## APEX2-labelled proteins from dopaminergic neurons in mouse ventral midbrain versus non-expressing controls [1-276 of 552]

The peroxidase APEX2 was expressed in the cytoplasm of midbrain dopaminergic neurons of adult DAT-Cre mice. Acute ventral midbrain slices were then incubated with biotin-phenol and briefly exposed to hydrogen peroxide, which biotinylates proteins close to the enzyme. Biotinylated proteins were captured on streptavidin beads and compared with pull-downs from identically treated slices of mice without APEX2. The ventral midbrain holds the cell bodies and dendrites of these neurons, so enriched proteins mark their somatodendritic proteome.

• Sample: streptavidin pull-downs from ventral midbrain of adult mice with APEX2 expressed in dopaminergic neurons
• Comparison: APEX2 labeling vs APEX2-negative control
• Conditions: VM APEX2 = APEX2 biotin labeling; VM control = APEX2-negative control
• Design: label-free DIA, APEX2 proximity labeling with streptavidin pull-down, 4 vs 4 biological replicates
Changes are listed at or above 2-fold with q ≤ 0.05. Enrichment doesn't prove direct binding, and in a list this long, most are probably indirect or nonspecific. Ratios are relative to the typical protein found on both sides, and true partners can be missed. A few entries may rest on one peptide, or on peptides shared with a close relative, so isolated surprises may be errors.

Of 1369 proteins tested, 552 were enriched.

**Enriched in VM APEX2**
Gene name	Description	Factor
Map2	Microtubule-associated protein 2	42x
Vcp	Transitional endoplasmic reticulum ATPase	29x
Dbn1	Drebrin	24x
Pals2	Protein PALS2	22x
Map1a	Microtubule-associated protein 1A	20x
Hsp90aa1	Heat shock protein HSP 90-alpha	20x
Clta	Clathrin light chain A	19x
Tubb5	Tubulin beta-5 chain	19x
Otub1	Ubiquitin thioesterase OTUB1	18x
Pnma3	Paraneoplastic antigen Ma3 homolog	17x
Cadm2	Cell adhesion molecule 2	17x
Hsp90ab1	Heat shock protein HSP 90-beta	16x
Upf1	Regulator of nonsense transcripts 1	15x
Tuba1b	Tubulin alpha-1B chain	15x
Asns	Asparagine synthetase [glutamine-hydrolyzing]	14x
Gnaq	Guanine nucleotide-binding protein G(q) subunit alpha	14x
Gnaz	Guanine nucleotide-binding protein G(z) subunit alpha	14x
Cttn	Src substrate cortactin	14x
Tubb6	Tubulin beta-6 chain	14x
Tubb3	Tubulin beta-3 chain	13x
Mapre3	Microtubule-associated protein RP/EB family member 3	12x
Tagln3	Transgelin-3	12x
Map1b	Microtubule-associated protein 1B	12x
Sv2c	Synaptic vesicle glycoprotein 2C	12x
Ywhab	14-3-3 protein beta/alpha	11x
Tubb2a	Tubulin beta-2A chain	11x
Snx27	Sorting nexin-27	11x
Tuba4a	Tubulin alpha-4A chain	10x
St13	Hsc70-interacting protein	9.9x
Vsnl1	Visinin-like protein 1	9.8x
Add1	Alpha-adducin	9.7x
Rab7a	Ras-related protein Rab-7a	9.6x
Mapk1	Mitogen-activated protein kinase 1	9.6x
Basp1	Brain acid soluble protein 1	9.5x
Dlg1	Disks large homolog 1	9.5x
Hspa12a	Heat shock 70 kDa protein 12A	9.5x
Kif2a	Kinesin-like protein KIF2A	9.4x
Rufy3	Protein RUFY3	9x
Ywhag	14-3-3 protein gamma	9x
Calb2	Calretinin	8.8x
Nfasc	Neurofascin	8.8x
Nefl	Neurofilament light polypeptide	8.8x
Hnrnpa3	Heterogeneous nuclear ribonucleoprotein A3	8.4x
Opa1	Dynamin-like GTPase OPA1, mitochondrial	8.3x
Scrn1	Secernin-1	8.2x
Tubb4b	Tubulin beta-4B chain	8.1x
Gnao1	Guanine nucleotide-binding protein G(o) subunit alpha	8x
Tuba3a	Tubulin alpha-3 chain	8x
Palm	Paralemmin-1	7.9x
Rab11b	Ras-related protein Rab-11B	7.9x
Kcnab2	Voltage-gated potassium channel subunit beta-2	7.8x
Pfn2	Profilin-2	7.5x
Mapt	Microtubule-associated protein tau	7.5x
Atl1	Atlastin-1	7.4x
Vapb	Vesicle-associated membrane protein-associated protein B	7.4x
Ppp2ca	Serine/threonine-protein phosphatase 2A catalytic subunit alpha isoform	7.3x
Syp	Synaptophysin	7.3x
Tubb4a	Tubulin beta-4A chain	7.2x
Hnrnpk	Heterogeneous nuclear ribonucleoprotein K	7.2x
Rtn4	Reticulon-4	7.2x
Fus	RNA-binding protein FUS	7x
Gria2	Glutamate receptor 2	6.9x
Tubal3	Tubulin alpha chain-like 3	6.9x
Ckb	Creatine kinase B-type	6.7x
Hpcal4	Hippocalcin-like protein 4	6.7x
Rtn1	Reticulon-1	6.6x
Cct8	T-complex protein 1 subunit theta	6.6x
Hnrnpa2b1	Heterogeneous nuclear ribonucleoproteins A2/B1	6.6x
Dpysl2	Dihydropyrimidinase-related protein 2	6.5x
Vps26b	Vacuolar protein sorting-associated protein 26B	6.5x
Rab5a	Ras-related protein Rab-5A	6.4x
Immt	MICOS complex subunit Mic60	6.4x
Gphn	Gephyrin	6.4x
Sptan1	Spectrin alpha chain, non-erythrocytic 1	6.3x
Dpysl3	Dihydropyrimidinase-related protein 3	6.3x
Usp5	Ubiquitin carboxyl-terminal hydrolase 5	6.3x
Igsf8	Immunoglobulin superfamily member 8	6.3x
Tpp2	Tripeptidyl-peptidase 2	6.2x
Tcp1	T-complex protein 1 subunit alpha	6.1x
Hnrnpd	Heterogeneous nuclear ribonucleoprotein D0	6.1x
Camkv	CaM kinase-like vesicle-associated protein	6.1x
Mapk3	Mitogen-activated protein kinase 3	6x
Hnrnpdl	Heterogeneous nuclear ribonucleoprotein D-like	5.9x
Tubb1	Tubulin beta-1 chain	5.8x
Eif4a1	Eukaryotic initiation factor 4A-I	5.7x
G6pdx	Glucose-6-phosphate 1-dehydrogenase X	5.7x
Calm1/Calm2/Calm3	Calmodulin-1	5.7x
Nars1	Asparagine--tRNA ligase, cytoplasmic	5.6x
Hsph1	Heat shock protein 105 kDa	5.6x
Rhot1	Mitochondrial Rho GTPase 1	5.5x
Add2	Beta-adducin	5.4x
Phyhipl	Phytanoyl-CoA hydroxylase-interacting protein-like	5.4x
Iqsec1	IQ motif and SEC7 domain-containing protein 1	5.4x
Gnas	Guanine nucleotide-binding protein G(s) subunit alpha isoforms short	5.4x
Rab14	Ras-related protein Rab-14	5.4x
Ppp1cb	Serine/threonine-protein phosphatase PP1-beta catalytic subunit	5.3x
Ptpn11	Tyrosine-protein phosphatase non-receptor type 11	5.2x
Pura	Transcriptional activator protein Pur-alpha	5.1x
Ahcyl1	S-adenosylhomocysteine hydrolase-like protein 1	5.1x
Anxa7	Annexin A7	5.1x
Rab2a	Ras-related protein Rab-2A	5.1x
Cltc	Clathrin heavy chain 1	5x
Sh3gl2	Endophilin-A1	5x
Ehd3	EH domain-containing protein 3	5x
Ctnna2	Catenin alpha-2	5x
Hnrnph1	Heterogeneous nuclear ribonucleoprotein H	4.8x
Rhob	Rho-related GTP-binding protein RhoB	4.8x
Vapa	Vesicle-associated membrane protein-associated protein A	4.8x
Slc12a5	Solute carrier family 12 member 5	4.7x
Pfkp	ATP-dependent 6-phosphofructokinase, platelet type	4.7x
Cadm3	Cell adhesion molecule 3	4.5x
Cct5	T-complex protein 1 subunit epsilon	4.5x
Pi4ka	Phosphatidylinositol 4-kinase alpha	4.5x
Hpca	Neuron-specific calcium-binding protein hippocalcin	4.5x
Atp6v1e1	V-type proton ATPase subunit E 1	4.5x
Gnl1	Guanine nucleotide-binding protein-like 1	4.5x
Ahcyl2	Putative adenosylhomocysteinase 3	4.4x
Sptbn1	Spectrin beta chain, non-erythrocytic 1	4.4x
Hspa8	Heat shock cognate 71 kDa protein	4.4x
Rhoa	Transforming protein RhoA	4.4x
Rala	Ras-related protein Ral-A	4.3x
Pcbp2	Poly(rC)-binding protein 2	4.3x
Actn1	Alpha-actinin-1	4.3x
Cdc42	Cell division control protein 42 homolog	4.2x
Pacsin1	Protein kinase C and casein kinase substrate in neurons protein 1	4.2x
Dstn	Destrin	4.1x
Cct6a	T-complex protein 1 subunit zeta	3.9x
Prps1	Ribose-phosphate pyrophosphokinase 1	3.9x
Agk	Acylglycerol kinase, mitochondrial	3.9x
Map4	Microtubule-associated protein 4	3.9x
Synj1	Synaptojanin-1	3.9x
Picalm	Phosphatidylinositol-binding clathrin assembly protein	3.8x
Zfp11	Zinc finger protein 11	3.8x
Tuba8	Tubulin alpha-8 chain	3.8x
Lin7a	Protein lin-7 homolog A	3.7x
Pidd1	p53-induced death domain-containing protein 1	3.7x
Stip1	Stress-induced-phosphoprotein 1	3.7x
Ywhaz	14-3-3 protein zeta/delta	3.7x

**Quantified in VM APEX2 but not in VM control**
Gene	Protein	Replicates detected
Ddc	Aromatic-L-amino-acid decarboxylase	4/4
Gsk3a	Glycogen synthase kinase-3 alpha	4/4
Sncg	Gamma-synuclein	4/4
Eif4a2	Eukaryotic initiation factor 4A-II	4/4
Th	Tyrosine 3-monooxygenase	4/4
Hapln2	Hyaluronan and proteoglycan link protein 2	4/4
Cacybp	Calcyclin-binding protein	4/4
Tubb2b	Tubulin beta-2B chain	4/4
Eif3j1	Eukaryotic translation initiation factor 3 subunit J-A	4/4
Gabra1	Gamma-aminobutyric acid receptor subunit alpha-1	4/4
Dlg2	Disks large homolog 2	4/4
Actr1b	Beta-centractin	4/4
Elfn2	Protein phosphatase 1 regulatory subunit 29	4/4
Sugt1	Protein SGT1 homolog	4/4
Snx30	Sorting nexin-30	4/4
Ankrd34b	Ankyrin repeat domain-containing protein 34B	4/4
Cdh2	Cadherin-2	4/4
Sez6l2	Seizure 6-like protein 2	4/4
Ttyh3	Protein tweety homolog 3	4/4
Cltb	Clathrin light chain B	4/4
Stxbp5	Syntaxin-binding protein 5	4/4
Smap2	Stromal membrane-associated protein 2	4/4
Mapre2	Microtubule-associated protein RP/EB family member 2	4/4
Fbxo2	F-box only protein 2	4/4
Cdc37	Hsp90 co-chaperone Cdc37	4/4
Cbarp	Voltage-dependent calcium channel beta subunit-associated regulatory protein	4/4
Gprin1	G protein-regulated inducer of neurite outgrowth 1	4/4
Alg2	Alpha-1,3/1,6-mannosyltransferase ALG2	4/4
Apba1	Amyloid-beta A4 precursor protein-binding family A member 1	4/4
Clvs1	Clavesin-1	4/4
Stx12	Syntaxin-12	4/4
Pitpnm1	Membrane-associated phosphatidylinositol transfer protein 1	4/4
Dgkq	Diacylglycerol kinase theta	4/4
Prrc2c	Protein PRRC2C	4/4
Mpp2	MAGUK p55 subfamily member 2	4/4
Mtss2	Protein MTSS 2	4/4
Ndufb10	NADH dehydrogenase [ubiquinone] 1 beta subcomplex subunit 10	4/4
Necap1	Adaptin ear-binding coat-associated protein 1	4/4
Slc23a2	Solute carrier family 23 member 2	4/4
Rnf14	E3 ubiquitin-protein ligase RNF14	4/4
Emd	Emerin	4/4
Ewsr1	RNA-binding protein EWS	4/4
Clint1	Clathrin interactor 1	4/4
Prrt1	Proline-rich transmembrane protein 1	4/4
Fxr1	RNA-binding protein FXR1	4/4
Nol3	Nucleolar protein 3	4/4
Stam	Signal transducing adapter molecule 1	4/4
Dclk2	Serine/threonine-protein kinase DCLK2	4/4
Ap3b2	AP-3 complex subunit beta-2	4/4
Dynlt3	Dynein light chain Tctex-type 3	4/4
Rragc	Ras-related GTP-binding protein C	4/4
Trappc4	Trafficking protein particle complex subunit 4	4/4
Tial1	Nucleolysin TIAR	4/4
Ubap2l	Ubiquitin-associated protein 2-like	4/4
Dctn4	Dynactin subunit 4	4/4
Setd7	Histone-lysine N-methyltransferase SETD7	4/4
Ensa	Alpha-endosulfine	4/4
Ndrg4	Protein NDRG4	4/4
Magi1	Membrane-associated guanylate kinase, WW and PDZ domain-containing protein 1	4/4
Pex5l	PEX5-related protein	4/4
Lancl1	Glutathione S-transferase LANCL1	4/4
Ppme1	Protein phosphatase methylesterase 1	4/4
Ppp1r2	Protein phosphatase inhibitor 2	4/4
Rgs7	Regulator of G-protein signaling 7	4/4
Habp4	Intracellular hyaluronan-binding protein 4	4/4
Snap47	Synaptosomal-associated protein 47	4/4
Sri	Sorcin	4/4
Phpt1	14 kDa phosphohistidine phosphatase	4/4
Stx7	Syntaxin-7	4/4
Wipf2	WAS/WASL-interacting protein family member 2	4/4
Palmd	Palmdelphin	4/4
Oscp1	Protein OSCP1	4/4
Clcn6	H(+)/Cl(-) exchange transporter 6	4/4
Wasf3	Actin-binding protein WASF3	4/4
Rimbp2	RIMS-binding protein 2	4/4
Epn1	Epsin-1	4/4
Specc1	Cytospin-B	4/4
Camk2n2	Calcium/calmodulin-dependent protein kinase II inhibitor 2	4/4
Kcnip4	Kv channel-interacting protein 4	4/4
Ptges3	Prostaglandin E synthase 3	4/4
Por	NADPH--cytochrome P450 reductase	4/4
Snx3	Sorting nexin-3	4/4
Dab2ip	Disabled homolog 2-interacting protein	4/4
Kif21a	Kinesin-like protein KIF21A	4/4
Celf4	CUGBP Elav-like family member 4	4/4
Slc18a2	Synaptic vesicular amine transporter	4/4
Nap1l1	Nucleosome assembly protein 1-like 1	4/4
Arhgef9	Rho guanine nucleotide exchange factor 9	4/4
Gabrb1	Gamma-aminobutyric acid receptor subunit beta-1	4/4
Rab11fip5	Rab11 family-interacting protein 5	4/4
Diras1	GTP-binding protein Di-Ras1	4/4
Cpne7	Copine-7	4/4
Eif4b	Eukaryotic translation initiation factor 4B	4/4
Kif1a	Kinesin-like protein KIF1A	4/4
Synj2bp	Synaptojanin-2-binding protein	4/4
Ociad1	OCIA domain-containing protein 1	4/4
Anks1b	Ankyrin repeat and sterile alpha motif domain-containing protein 1B	4/4
Wipi2	WD repeat domain phosphoinositide-interacting protein 2	4/4
Fkbp8	Peptidyl-prolyl cis-trans isomerase FKBP8	4/4
Rap1gap	Rap1 GTPase-activating protein 1	4/4
Pin1	Peptidyl-prolyl cis-trans isomerase NIMA-interacting 1	4/4
Map7d1	MAP7 domain-containing protein 1	4/4
M6pr	Cation-dependent mannose-6-phosphate receptor	4/4
Elavl4	ELAV-like protein 4	4/4
Purg	Purine-rich element-binding protein gamma	4/4
Rab6b	Ras-related protein Rab-6B	4/4
Araf	Serine/threonine-protein kinase A-Raf	4/4
Map7d2	MAP7 domain-containing protein 2	4/4
Gabbr1	Gamma-aminobutyric acid type B receptor subunit 1	4/4
Emb	Embigin	4/4
Uba5	Ubiquitin-like modifier-activating enzyme 5	4/4
Snx2	Sorting nexin-2	4/4
Cops3	COP9 signalosome complex subunit 3	4/4
Sort1	Sortilin	4/4
Ppp1cc	Serine/threonine-protein phosphatase PP1-gamma catalytic subunit	4/4
Scrn3	Secernin-3	4/4
Msi2	RNA-binding protein Musashi homolog 2	4/4
Tub	Tubby protein	4/4
Magi2	Membrane-associated guanylate kinase, WW and PDZ domain-containing protein 2	4/4
Ube3a	Ubiquitin-protein ligase E3A	4/4
Homer1	Homer protein homolog 1	4/4
Erbb4	Receptor tyrosine-protein kinase erbB-4	4/4
Pakap	PALM2-AKAP2 fusion protein	4/4
Negr1	Neuronal growth regulator 1	4/4
Rab3gap1	Rab3 GTPase-activating protein catalytic subunit	4/4
Ubfd1	Ubiquitin domain-containing protein UBFD1	4/4
Prkar2b	cAMP-dependent protein kinase type II-beta regulatory subunit	4/4
Calb1	Calbindin	4/4
Tpt1	Translationally-controlled tumor protein	4/4
Dlgap3	Disks large-associated protein 3	4/4
Nckipsd	NCK-interacting protein with SH3 domain	4/4
Chmp7	Charged multivesicular body protein 7	4/4
Larp1	La-related protein 1	4/4
Ppm1e	Protein phosphatase 1E	4/4
Atl2	Atlastin-2	4/4
Sult4a1	Sulfotransferase 4A1	4/4
Sez6l	Seizure 6-like protein	4/4
Trappc12	Trafficking protein particle complex subunit 12	4/4

Dopamine-synthesis enzymes, tyrosine hydroxylase and aromatic amino acid decarboxylase, and gamma-synuclein were detected only in the APEX2 pull-downs, which confirms labelling within dopaminergic neurons. The most enriched proteins are cytoskeletal, mainly MAP2, MAP1A/B, drebrin and several tubulins, along with chaperones such as HSP90 and VCP, as expected for a cytoplasmic label in soma and dendrites. Streptavidin pull-downs also recover some proteins that are biotinylated naturally or bind the beads, so enrichment over the control matters more than raw presence.